# Homo sapiens USP30 (Ubiquitin carboxyl-terminal hydrolase 30)

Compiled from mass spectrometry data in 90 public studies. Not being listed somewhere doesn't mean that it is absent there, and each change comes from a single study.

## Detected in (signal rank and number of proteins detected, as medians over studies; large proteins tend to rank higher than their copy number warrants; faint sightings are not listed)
- CD4+ CAR-T cells: no. 1300 of 5100 (1 study)
- D283 Med cells: no. 3100 of 9600 (1 study)
- MCF7 and T47D cells: no. 3500 of 7400 (1 study)
- T47D cells: no. 3500 of 6900 (1 study)
- SCaBER cells: no. 3200 of 5400 (1 study)
- COR-L24 cells: no. 4000 of 8500 (1 study)
- VCaP cells: no. 4000 of 7100 (1 study)
- HEK293 cells: no. 4000 of 7200 (8 studies, middle half 3200 to 4800)
- Merkel cell carcinoma xenograft tumor (Homo sapiens with Mus musculus): no. 5000 of 11000 (1 study)
- organotypic epidermis: no. 4100 of 6700 (1 study)
- iPSC-derived neurons: no. 4500 of 8100 (3 studies, 4000 to 5300)
- skin tumor: no. 4100 of 6500 (1 study)
- adrenal gland: no. 4200 of 6300 (1 study)
- induced hepatocytes: no. 4100 of 5900 (1 study)
- cerebral organoids: no. 4700 of 7800 (1 study)
- GAMG cells: no. 4400 of 6600 (1 study)
- induced pluripotent stem cells: no. 4800 of 8000 (1 study)
- 293T cells (Homo sapiens with Severe acute respiratory syndrome coronavirus 2): no. 4700 of 7600 (1 study)
- iPSC-derived neural cells: no. 5000 of 8300 (1 study)
- SH-SY5Y cells: no. 5000 of 8500 (2 studies, 4200 to 5900)
- A549 cells: no. 4600 of 7000 (2 studies, 4200 to 5000)
- NB1 cells: no. 4500 of 6700 (1 study)
- 293T cells: no. 4800 of 7600 (1 study)
- proximal tubular epithelial cells: no. 4400 of 6400 (1 study)
- glioma stem cells: no. 4700 of 7000 (1 study)
- HAP1 cells: no. 4700 of 7100 (1 study)
- Ramos cells: no. 4600 of 6800 (1 study)
- MCF7 cells: no. 4800 of 7300 (4 studies, 2800 to 5900)
- LS180 cells: no. 5900 of 11000 (1 study)
- retinal pigment epithelium: no. 4800 of 7100 (1 study)
- Huh7 cells: no. 5000 of 7600 (1 study)
- Huh7 cells (Homo sapiens with Severe acute respiratory syndrome coronavirus 2): no. 5000 of 7600 (1 study)
- MD55A3 cells: no. 5100 of 7700 (1 study)
- prostate cancer cells: no. 5800 of 9600 (1 study)
- colorectal tumor: no. 5900 of 10000 (1 study)
- NCI-H929 cells: no. 5400 of 8500 (1 study)
- iPSC-derived neuronal cells: no. 5200 of 7600 (1 study)
- HCT116 cells: no. 5600 of 8400 (2 studies, 4000 to 7200)
- KYSE-270 cells: no. 5600 of 8300 (1 study)
- lentoid bodies: no. 6000 of 8700 (1 study)
- SK-MEL-28 cells: no. 7400 of 11000 (1 study)
- iPSC-derived cardiomyocytes: no. 7600 of 11000 (1 study)

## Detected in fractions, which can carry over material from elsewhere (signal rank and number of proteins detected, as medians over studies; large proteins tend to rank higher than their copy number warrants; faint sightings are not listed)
- retinal pigment epithelium, mitochondria-enriched fraction: no. 1200 of 4100 (1 study)

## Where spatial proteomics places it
- mitochondrion: NCI-H1568 cells, NCI-H1975 cells, NCI-H2009 cells, NCI-H727 cells, Flp-In 293 cells, HEK293 cells, SGBS adipocytes
- mitochondrial membrane: HCC827 cells, MCF7 cells, NCI-H322 cells, U251 cells

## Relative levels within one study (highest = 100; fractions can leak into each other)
- LCC2 cells 100, MCF7 cells 91, HCC1569 cells 73, SK-BR-3 cells 65, down to BT-549 cells 43
- HCC1419 cells 100, T47D cells 85, MCF7 cells 63, HCC38 cells 53, down to SUM149PT cells 30
- MDA-MB-453 cells 100, SUM185PE cells 94, HCC2157 cells 60, HCC1599 cells 47, down to MDA-MB-468 cells 34
- BE-13 cells 100, ALL-PO cells 83, Jurkat cells 70, KARPAS-45 cells 70, down to 380 cells 27
- COR-L24 cells 100, TT cells 30, KYSE-270 cells 29, SU.86.86 cells 17

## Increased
- cortical organoids (IDMA medium) vs undifferentiated iPSCs, in 10-week cortical organoids differentiated from human induced pluripotent stem cells vs human induced pluripotent stem cells (UCLiOO017-A-1 line): quantified only in IDMA organoid (n=3)
- YRDC knockdown vs control knockdown, both in high threonine medium, in human GSC456 glioblastoma stem cells: 1.3-fold (n=4)
- induced hepatocytes vs iPSCs, both control, in induced hepatocytes differentiated from human iPSCs in culture vs human induced pluripotent stem cells: 3.6-fold (n=5)
- Ngn2-induced neurons (18 days) vs hiPSCs, in human hiPSC-derived Ngn2-induced neurons vs human hiPSCs: 12-fold (n=2)
- day 1 vs day 0 of neuronal differentiation, in H9 human embryonic stem cells differentiating into induced neurons by NGN2 induction: 1.4-fold (n=2)
- day 2 vs day 0 of neuronal differentiation, in H9 human embryonic stem cells differentiating into induced neurons by NGN2 induction: 2.2-fold (n=2)
- day 4 vs day 0 of neuronal differentiation, in H9 human embryonic stem cells differentiating into induced neurons by NGN2 induction: 3.4-fold (n=2)
- day 6 vs day 0 of neuronal differentiation, in H9 human embryonic stem cells differentiating into induced neurons by NGN2 induction: 3.8-fold (n=2); this study has 3 more such comparisons
- day 7 of neuronal induction vs undifferentiated iPSCs, in human iPSC-derived cells carrying doxycycline-inducible NGN2, cultured feeder-free: 4.1-fold (n=3)
- day 14 of neuronal induction vs undifferentiated iPSCs, in human iPSC-derived cells carrying doxycycline-inducible NGN2, cultured feeder-free: 5.5-fold (n=3)
- day 3 of neuronal differentiation vs undifferentiated iPSCs, in human KOLF2.1J iPSCs differentiated into neurons in culture: quantified only in day 3 (n=5)
- day 7 of neuronal differentiation vs undifferentiated iPSCs, in human KOLF2.1J iPSCs differentiated into neurons in culture: quantified only in day 7 (n=5)
- day 28 of neuronal differentiation vs undifferentiated iPSCs, in human KOLF2.1J iPSCs differentiated into neurons in culture: quantified only in day 28 (n=5)
- day 7 of differentiation vs day 0 iPSCs, in human Ff-I01 iPSCs differentiated into hepatocyte-like cells in 2D culture: 1.9-fold (n=3)
- day 9 of differentiation vs day 0 iPSCs, in human Ff-I01 iPSCs differentiated into hepatocyte-like cells in 2D culture: 2.4-fold (n=3)
- day 11 of differentiation vs day 0 iPSCs, in human Ff-I01 iPSCs differentiated into hepatocyte-like cells in 2D culture: 3.4-fold (n=3)
- day 13 of differentiation vs day 0 iPSCs, in human Ff-I01 iPSCs differentiated into hepatocyte-like cells in 2D culture: 4.9-fold (n=3); this study has 2 more such comparisons
- long-term estrogen-deprived (LTED) cells in their own estrogen-free medium vs parental cells in normal medium, in human MCF7 breast cancer cells: 1.9-fold (n=3)
- long-term estrogen deprivation vs parental regular medium, in human MCF7 breast cancer cells: 1.7-fold (n=3)
- palbociclib (7 days) vs DMSO, in serum-containing medium, in human MDA-MB-231 breast cancer cells: 1.6-fold (n=2)
- palbociclib (7 days) vs DMSO, serum-free medium for the last 24 h, in human MDA-MB-231 breast cancer cells: 1.4-fold (n=3)
- DOT1L inhibitor plus EZH2 inhibitor vs DMSO, in human OCI-Ly18 diffuse large B cell lymphoma cells: 1.7-fold (n=4)
- doxycycline-induced CDS2 knockout vs DMSO vehicle, in human OMM2.5 uveal melanoma cells expressing Cas9 with a doxycycline-inducible CDS2 sgRNA: 1.5-fold (n=3)
- doxycycline-induced EWSR1-FLI1 knockdown vs untreated, in human POE Ewing sarcoma cells with doxycycline-inducible EWSR1-FLI1 shRNA: 1.5-fold (n=3)
- day 3 vs day 0 of neuronal induction, 2D culture, in human ReNcell neural stem cells differentiated into neurons: 2.3-fold (n=2)
- day 8 vs day 0 of neuronal induction, 2D culture, in human ReNcell neural stem cells differentiated into neurons: 2.3-fold (n=2)
- day 18 vs day 0 of neuronal induction, 2D culture, in human ReNcell neural stem cells differentiated into neurons: 2.7-fold (n=2)
- day 3 vs day 0 of neuronal induction, 3D culture, in human ReNcell neural stem cells differentiated into neurons: 1.6-fold (n=2)
- day 18 vs day 0 of neuronal induction, 3D culture, in human ReNcell neural stem cells differentiated into neurons: 1.5-fold (n=2)
- palbociclib alone (enlarged) vs palbociclib plus Torin1 for 6 days, in human RPE1 cells arrested in G1 with palbociclib: 1.6-fold (n=3)
- enlarged cells vs contact-inhibited cells, both in palbociclib for 6 days, in human RPE1 cells arrested in G1 with palbociclib: 1.8-fold (n=3)
- differentiated vs undifferentiated, wild type, in human SH-SY5Y neuroblastoma cells: quantified only in Diff WT (n=3)
- differentiation for 10 days vs undifferentiated, wild type, in human SH-SY5Y neuroblastoma cells: 2.3-fold (n=3)
- 2% DMSO vs N2B27 medium without DMSO, in human naive pluripotent stem cells differentiated in 2D culture toward trophectoderm: 1.8-fold

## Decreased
- iPSC 201B7 vs parental dermal fibroblasts, in human induced pluripotent stem cells 201B7 vs human dermal fibroblasts HDF1388 in culture: 2.4-fold (n=3)
- acidic pH 6.4 vs pH 7.4, both in hypoxia, in human SW1222 colorectal cancer cells: 1.6-fold (n=3)

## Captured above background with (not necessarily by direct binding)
- HA-Ub-PA probe pull-down vs no-probe control, in anti-HA pull-downs of lysate from human BT549 breast cancer cells: quantified only in HA-Ub-PA probe (n=2)
- HA-Ub-VME probe pull-down vs no-probe control, in anti-HA pull-downs of lysate from human BT549 breast cancer cells: quantified only in HA-Ub-VME probe (n=2)
- TOM20-miniTurbo BioID vs CPT1A-miniTurbo BioID control, in streptavidin pull-downs of biotinylated proteins from human HCT116 cells expressing endogenous miniTurbo fusions: 26-fold (n=2)
- GTPBP8-BirA* vs mitochondrial targeting sequence-BirA* control, in streptavidin pull-downs of biotinylated proteins from mitochondria of human HEK293 Flp-In T-REx cells expressing BirA* fusions: 30-fold (n=3)
- GTPBP8 S124A-BirA* vs mitochondrial targeting sequence-BirA* control, in streptavidin pull-downs of biotinylated proteins from mitochondria of human HEK293 Flp-In T-REx cells expressing BirA* fusions: 24-fold (n=3)
- FLAG-TOM20 pull-down vs control pull-down, in anti-FLAG pull-downs of mitochondria from human HEK293 Flp-In T-REx cells: 5.2-fold (n=4)
- Halo-SAP25 del110-119 pull-down vs Halo alone, in Halo-tag affinity purifications from transiently transfected human 293T cells: quantified only in SAP25 del110-119 (n=3)
- TOMM22-FLAG pull-down vs empty vector pull-down, both after tBu-PhoX crosslinking, in anti-FLAG pull-downs from mitochondria of human HEK293T cells: 3.5-fold (n=5)
- AFG3L2-His pull-down vs cells without His-tagged bait, in anti-His pull-downs from human HEK293T Flp-In T-REx cells after DSP cross-linking and digitonin lysis: 2.9-fold (n=4)
- AFG3L2 E408Q-His pull-down vs cells without His-tagged bait, in anti-His pull-downs from human HEK293T Flp-In T-REx cells after DSP cross-linking and digitonin lysis: 2.4-fold (n=4)
- mEGFP-SEC22B pull-down vs mEGFP alone pull-down, in GFP-Trap pull-downs from lentivirally transduced human HUVECs: quantified only in SEC22B-GFP (n=3)
- HA-Ub-PA probe pull-down vs no-probe control, in anti-HA pull-downs from human SH-SY5Y neuroblastoma cell lysates: quantified only in probe, DMSO (n=2)
- APEX2-ULK1-K46I vs APEX2 alone, both tethered to mitochondria, in APEX2 proximity-labelling streptavidin pull-downs from human U2OS Flp-In T-REx cells expressing mitochondria-anchored FRB-FIS1: 3.5-fold (n=3)

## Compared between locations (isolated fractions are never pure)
- membrane/organelle fraction vs cytosol, resting cells, in Homo sapiens CD4+ T cells: 2.3-fold higher (n=3)
- liver sinusoidal endothelial cells vs hepatocytes, in Homo sapiens: 5.4-fold lower (n=3)
- nucleus vs whole cell input, in human neural stem cells: 1.6-fold lower (n=4)

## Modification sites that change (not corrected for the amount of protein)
- K310 GlyGly(K) remnant of ubiquitin and ISG15 conjugation (Q70CQ3): ISG15 knockdown vs control, in lipid droplets isolated from oleic acid-treated, Mycobacterium tuberculosis-infected human THP-1 macrophages: quantified only in Control (n=3)